**5'-nucleotidase (Nt5e) in Mus musculus [Q61503]**

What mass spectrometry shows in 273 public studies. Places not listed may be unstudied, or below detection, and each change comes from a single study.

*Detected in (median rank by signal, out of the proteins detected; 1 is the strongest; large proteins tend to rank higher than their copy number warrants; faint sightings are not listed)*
  kidney glomerulus | #53 of 8800 (1 study)
  mesangial cells | #45 of 3500 (1 study)
  glomeruli | #120 of 9700 (1 study)
  tendon | #140 of 3600 (1 study)
  liver-recruited macrophages | #330 of 4600 (1 study)
  back skin dermis | #220 of 1900 (1 study)
  alveolar macrophages | #360 of 4000 (1 study)
  lung fibroblasts | #600 of 7100 (1 study)
  glomerulus | #470 of 4200 (5 studies, 15 to 960)
  ear dermis | #350 of 2000 (1 study)
  intestinal smooth muscle | #250 of 960 (1 study)
  IMG microglial cells | #940 of 8300 (1 study)
  peritoneal macrophages | #920 of 6800 (1 study)
  induced regulatory T cells | #700 of 3800 (1 study)
  Y1 cells | #750 of 3400 (1 study)
  glomerular endothelial cells | #820 of 4000 (1 study)
  renal proximal tubule cells | #590 of 2000 (1 study)
  bronchoalveolar lavage fluid | #590 of 1900 (2 studies, 540 to 650)
  aorta | #920 of 4200 (2 studies, 420 to 1400)
  saliva | #740 of 2700 (1 study)
  lung | #1000 of 5000 (21 studies, middle half 680 to 1500)
  back skin | #860 of 3600 (1 study)
  pulmonary artery smooth muscle cells | #690 of 2200 (1 study)
  superior mesenteric artery | #820 of 2400 (1 study)
  nucleus pulposus | #1100 of 4300 (1 study)
  kidney tubules | #1300 of 6100 (2 studies, 1300 to 1400)
  forepaw | #1000 of 3500 (1 study)
  muscle | #1000 of 3500 (1 study)
  EpH4 cells | #750 of 1800 (1 study)
  jejunum | #1600 of 7600 (2 studies, 920 to 2200)
  podocytes | #1600 of 7400 (1 study)
  neural retina | #1500 of 6200 (2 studies, 1400 to 1500)
  rod photoreceptors | #600 of 1100 (1 study)
  skin | #1400 of 5400 (2 studies, 1100 to 1700)
  peripheral nerve | #1100 of 2900 (1 study)
  muscle-tendon junction | #1200 of 3400 (1 study)
  lung tumor | #1500 of 5500 (1 study)
  sciatic nerve | #1600 of 6400 (5 studies, 1000 to 2500)
  urine | #940 of 2000 (1 study)
  intestinal crypt (Paneth cell-enriched) | #660 of 1000 (1 study)
  dorsal root ganglion | #1900 of 7900 (3 studies, 1700 to 2600)
  retina | #1300 of 3000 (14 studies, middle half 1200 to 1600)
  spleen | #2000 of 6600 (7 studies, 1700 to 2500)
  peritoneal exudate cells | #1700 of 4700 (1 study)
  heart left ventricle | #1800 of 5100 (2 studies, 1600 to 2000)
  testis | #2000 of 5900 (7 studies, 920 to 2500)
  naive CD4+ T cells | #1800 of 4500 (1 study)
  kidney | #2000 of 5500 (22 studies, middle half 1600 to 2300)
  epididymal white adipose tissue | #2100 of 5900 (2 studies, 1800 to 2400)
  prostate | #1500 of 3100 (2 studies, 1400 to 1600)
  tenocytes | #2200 of 6200 (1 study)
  monocytic MDSCs | #1200 of 1900 (1 study)
  paw skin | #2400 of 6900 (2 studies, 2300 to 2500)
  blood basophils | #1700 of 3700 (1 study)
  colon (Mus musculus with Citrobacter rodentium) | #2000 of 4700 (1 study)
  stomach | #2600 of 7700 (3 studies, 2300 to 2600)
  striatum | #2300 of 6100 (6 studies, 1800 to 3200)
  Th17 cells | #2300 of 6000 (1 study)
  cardiomyocytes | #2300 of 5800 (2 studies, 1800 to 2800)
  circle of Willis | #1900 of 4000 (1 study)
  lung neutrophils | #2000 of 4000 (2 studies, 1800 to 2100)
  pancreatic cancer cells | #2600 of 7100 (1 study)
  intestine | #2700 of 7600 (3 studies, 1500 to 4300)
  sperm | #2000 of 4200 (1 study)
  spinal cord macrophages | #2900 of 8400 (1 study)
  ML-1 cells | #2700 of 7100 (1 study)
  cecum | #2100 of 4200 (1 study)
  CD4+ T cells | #2900 of 7100 (7 studies, 2100 to 4000)
  bone marrow neutrophils | #2200 of 4100 (2 studies)
  splenic red pulp macrophages | #2800 of 6400 (1 study)
  small intestine | #2700 of 6000 (2 studies, 2300 to 3200)
  T cells | #2800 of 6100 (1 study)
  T-cell blasts | #2400 of 4100 (1 study)
  synovial fluid cells | #2100 of 3100 (1 study)
  thalamus | #3500 of 8800 (1 study)
  hepatocytes | #3100 of 7100 (2 studies, 1500 to 4800)
  liver | #2800 of 5600 (50 studies, middle half 2400 to 3200)
  subcutaneous white adipose tissue | #2900 of 6100 (3 studies, 2700 to 3000)
  colon | #2600 of 4800 (7 studies, 1100 to 5600)
  right atrium | #2900 of 5500 (2 studies, 2700 to 3000)
  mammary xenograft tumor (Homo sapiens with Mus musculus) | #3500 of 8100 (1 study)
  thoracic aorta | #3500 of 7900 (1 study)
  liver sinusoidal endothelial cells | #3200 of 6500 (1 study)
  large intestine | #3500 of 7300 (1 study)
  heart | #2900 of 4800 (9 studies, middle half 2600 to 3300)
  left atrium | #3000 of 5300 (2 studies, 2900 to 3200)
  gonadal adipose tissue | #3400 of 6400 (1 study)
  forebrain | #3700 of 7600 (1 study)
  colon epithelial cells | #3700 of 7300 (2 studies, 3400 to 4100)
  peritoneal mast cells | #3000 of 4700 (1 study)
  cerebellum | #3700 of 6700 (4 studies, 2500 to 4700)
  naive CD8+ T cells | #3100 of 4700 (2 studies, 2900 to 3400)
  brain | #3800 of 6800 (16 studies, middle half 3100 to 4100)
  calvarial osteoblasts | #3300 of 4800 (1 study)
  hypothalamus | #3900 of 6700 (4 studies, 2600 to 4000)
  hippocampus | #3900 of 6500 (7 studies, 2200 to 5800)
  adipose tissue | #4000 of 6500 (1 study)
  cerebral cortex | #4400 of 7000 (5 studies, 3000 to 4900)
  CD8+ T cells | #4400 of 6700 (5 studies, 3400 to 5200)
  intestinal epithelial cells | #4900 of 7300 (1 study)
  subcutaneous adipose tissue | #5500 of 8700 (1 study)
  visceral adipose tissue | #5900 of 8700 (1 study)

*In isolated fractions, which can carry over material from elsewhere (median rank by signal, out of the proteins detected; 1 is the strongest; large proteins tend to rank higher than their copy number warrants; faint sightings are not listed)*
  4T1 cells, small extracellular vesicles | #72 of 3300 (2 studies, 67 to 77)
  induced regulatory T cells, cell surface | #62 of 2400 (1 study)
  lung, extracellular vesicles | #95 of 2600 (1 study)
  4T1 cells, extracellular vesicles | #68 of 1100 (1 study)
  E0771 LM2 cells, plasma membrane | #150 of 3300 (1 study)
  pancreatic cancer cells, cell surface | #67 of 590 (1 study)
  prostate dorsolateral lobe, extracellular matrix | #100 of 1200 (1 study)
  4T1 cells, big extracellular vesicles | #84 of 620 (1 study)
  4T1 cells, microvesicles | #87 of 460 (1 study)
  urinary bladder, integral membranes | #250 of 1800 (1 study)
  T-cell blasts, T-cell immunological synaptosomes | #350 of 3300 (1 study)
  lung, integral membranes | #290 of 2200 (1 study)
  retina photoreceptor segments, photoreceptor segments | #440 of 3000 (1 study)
  lung, nuclear extract | #750 of 7400 (1 study)
  retina outer nuclear layer, outer nuclear layer | #510 of 3200 (1 study)
  lung, insoluble fraction | #410 of 2000 (1 study)
  retina, membranes | #610 of 4200 (1 study)
  spleen, integral membranes | #530 of 2200 (1 study)
  lung, soluble fraction | #570 of 1900 (1 study)
  T-cell blasts, exosomes | #740 of 3100 (1 study)
  tail tendon, soluble fraction | #740 of 2600 (1 study)
  kidney, nuclear extract | #1600 of 7200 (1 study)

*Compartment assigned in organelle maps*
  plasma membrane | kidney, liver

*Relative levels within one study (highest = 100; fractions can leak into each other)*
  right atrium 100, left atrium 97, right ventricle 27, left ventricle 17
  mesangial cells 100, glomerular endothelial cells 4, podocytes 1
  kidney 100, brain 23, liver 22
  intestinal smooth muscle 100, intestinal crypt (Paneth cell-enriched) 45, intestinal villus 12
  lung 100
  tendon 100, muscle-tendon junction 3, skeletal muscle 1
  kidney 100, brain 55, liver 39
  lung 100, spleen 75, kidney 55, skeletal muscle 47, down to bone marrow 19
  sciatic nerve 100, dorsal root ganglion 90, paw skin 57, dorsal spinal cord 31
  striatum 100, olfactory bulb 87, tectum 77, frontal cortex 59, down to hippocampus 26
  fractions of 4T1 cells: small extracellular vesicles 100, motile vesicles 98, large extracellular vesicles 39, 2800 g pellet 26, down to blebbisomes 24

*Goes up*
  membrane fraction of bone marrow cells from INR leukemic mice cultured ex vivo; methyl beta-cyclodextrin (24 h) vs vehicle: 1.5× (n=3)
  myelin purified from brains of mice; Fa2h knockout vs wild type, at 13 months of age: 1.4× (n=3)
  brain of C57BL/6J mice; 4 weeks vs 1 week of age: 1.9× (n=9)
  C2C12 mouse myotubes; T-cadherin siRNA vs control siRNA: 1.6× (n=4)
  cerebrospinal fluid of 3-month-old C57BL/6J mice; pexidartinib (PLX3397) microglia depletion vs untreated control: 1.7× (n=9)
  EpCAM+ colonic epithelial cells sorted from distal colon of C57BL/6 mice; C. rodentium-attached vs non-attached cells, wild-type infection at 6 dpi: 1.7× (n=3)
  mouse embryonic stem cell-derived gastruloids; 96 h vs 0 h: quantified only in 96 h (n=3)
  mouse embryonic stem cell-derived gastruloids; 120 h vs 0 h: quantified only in 120 h (n=3)
  heart tissue of mice; heterozygous Chchd10 mutant knock-in vs wild type: 1.8× (n=4)
  heart tissue of mice; Barth syndrome model vs wild type, both given solvent: 13× (n=3)
  NP-40 soluble fraction of left ventricles of 14-17 week old mice; Rbm20 R636Q knock-in vs wild type: 1.3× (n=6)
  primary hepatocytes isolated from mouse liver, cultured; Lrrc58 siRNA B vs scramble siRNA: 1.4× (n=5)
  Hoxb8-immortalized myeloid progenitors from C57BL/6 mice differentiated into macrophages in culture; CCDC134 knockout vs control sgRen: 1.7× (n=4)
  kidney of C57BL/6J mice; 4 weeks vs 1 week of age: 4.6× (n=10)
  left ventricle of young adult female C57BL/6JArc mice; polypharmacy vs control, young females: 1.5× (n=5)
  liver of male C57BL/6 mice; NPLC0393 vs no NPLC0393, both with CCl4: 1.3× (n=3)
  quiescent primary lung fibroblasts from mice, grown to confluence in culture; 32 °C vs 37 °C, both in 350 mOsm/l medium: 1.5× (n=2)
  matrix vesicles isolated from extracellular matrix of MC3T3-E1 mouse osteoblast cultures; day 21 vs day 7 of osteogenic differentiation: 6.8× (n=3)
  spleen of C57BL/6J mice; 4 weeks vs 1 week of age: 7.4× (n=10)
  spleen of C57BL/6J mice; 8 weeks vs 4 weeks of age: 1.8× (n=10)
  synaptic membrane fraction from striatum of mice; glutamatergic neuron-specific Fbxo7 knockout vs wild type: 1.5× (n=3)
  in vitro differentiated Th17 cells from mouse; activin A vs control: 1.6× (n=6)

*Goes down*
  adipocyte-derived extracellular vesicles from epididymal white adipose tissue of male C57BL/6J mice, isolated by ultracentrifugation; obese vs lean mice, ultracentrifugation-isolated AdEVs: 3× (n=4)
  adipocyte-derived extracellular vesicles from epididymal white adipose tissue of male C57BL/6J mice, isolated by size-exclusion chromatography; obese vs lean mice, SEC-isolated AdEVs: 3.2× (n=4)
  whole aorta of Srf-floxed mice treated with tamoxifen; smooth muscle Srf knockout vs Cre-negative control: 1.7× (n=6)
  membrane fraction of bone marrow cells from INR leukemic mice co-cultured with bone marrow endothelial cells; Compound 27 Elovl1 inhibitor (7 days) vs vehicle: 2.2× (n=3)
  EpCAM+ colonic epithelial cells sorted from distal colon of C57BL/6 mice; CRM12 C. rodentium-attached cells (6 dpi) vs uninfected: 1.5× (n=3)
  mouse embryonic fibroblasts and early iPSC colonies during reprogramming with Yamanaka factors; CYLD-deficient vs wild-type, day 4 of reprogramming: 2.5× (n=3)
  intestinal epithelial cells isolated from the colon of mice; wild-type Citrobacter rodentium infection vs uninfected: 3× (n=2)
  liver of male C57BL/6 mice; CCl4 vs olive oil control: 1.9× (n=3)
  livers of adult female mice after 24 h fasting; hepatocyte Tsc1 knockout vs wild type: 1.5× (n=4)
  livers of adult female mice after 24 h fasting; hepatocyte Tsc1 knockout with RagA GTP vs wild type: 2.8× (n=4)
  primary hepatocytes isolated from liver of adult male C57BL/6NTac mice and 2D-cultured vs liver of adult male C57BL/6NTac mice; 24 h 2D culture of primary hepatocytes vs whole liver: quantified only in Liver (n=8)
  neural retina of mice; AdipoR1 knockout vs wild type: quantified only in WT retina (n=6)
  visceral white adipose tissue of adult male C57BL/6 mice; high-fat diet vs control diet: quantified only in control diet (n=6)

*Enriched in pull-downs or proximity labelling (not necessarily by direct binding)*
  biotin-labeled proteins enriched from mouse cerebellum after in vivo photo-proximity labeling with GRID2 nanobody Nb381-DBF and labeling reagent 3 (Hyd-PEG4-dBt); light irradiation (100 mA) vs no light: 3× (n=2)
  lysosomal immunoprecipitates from doxycycline-inducible Cas9 mouse embryonic fibroblasts expressing TMEM192 tags; TMEM192-3xHA Lyso-IP vs TMEM192-2xFlag control IP: 2.2× (n=4)

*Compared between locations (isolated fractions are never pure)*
  extracellular vesicles from mouse 4T1 breast cancer cells; MoVes vs large EVs: 2.2× higher (n=3)
  Mus musculus; cerebellum vs frontal cortex: 1.7× lower (n=8)
  Mus musculus; dorsal spinal cord vs dorsal root ganglia: 2.8× lower (n=6)
  laser-capture microdissected regions of mouse small intestine; crypt region (Paneth cell-enriched) vs smooth muscle: 2.1× lower (n=3)
  Mus musculus; kidney vs brain: 4.3× higher (n=2)
  Mus musculus; kidney vs brain: 1.8× higher (n=2)
  Mus musculus nuclear extract; kidney vs liver, ZT4: 6.6× higher (n=3)
  Mus musculus nuclear extract; kidney vs liver, ZT7: 1.8× higher (n=3)
  Mus musculus nuclear extract; kidney vs liver, ZT10: 2.7× higher (n=3)
  heart tissue of mice; left atrium vs left ventricle: 5.3× higher (n=3)
  Mus musculus; liver vs brain: 1.4× lower (n=2)
  Mus musculus; lung vs kidney: quantified only in lung (n=3)
  Mus musculus membranes; lung vs liver: 36× higher (n=3)
  Mus musculus nuclear extract; lung vs liver, ZT7: 8.8× higher (n=3)
  Mus musculus nuclear extract; lung vs liver, ZT10: 9.8× higher (n=3)
  Mus musculus; mesangial cells vs endothelial cells: 23× higher (n=5)
  Mus musculus; podocytes vs endothelial cells: 3.4× lower (n=5)
  heart tissue of mice; right atrium vs right ventricle: 3.7× higher (n=3)
  Mus musculus T-cell blasts; TIS vs parental cell lysate: 35× higher (n=3)
  Mus musculus T-cell blasts; exosomes vs parental cell lysate: 16× higher (n=3)
  Mus musculus T-cell blasts; TIS vs parental cell lysate: 21× higher (n=3)
  Mus musculus T-cell blasts; exosomes vs parental cell lysate: 42× higher (n=3)
  soleus muscle of mice, dissected into parts; tendon vs central muscle: 160× higher (n=4)
  soleus muscle of mice, dissected into parts; tendon vs muscle-tendon junction: 39× higher (n=4)